BCAP31 (Uncharacterized protein) in Cavia porcellus

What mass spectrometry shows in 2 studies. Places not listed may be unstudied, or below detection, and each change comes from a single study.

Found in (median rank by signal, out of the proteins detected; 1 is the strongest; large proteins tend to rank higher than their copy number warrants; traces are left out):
- choroid [#240 of 6700 (1 study)]
- retina [#280 of 6600 (1 study)]
- sclera [#410 of 6100 (1 study)]
- cochlea [#430 of 1300 (1 study)]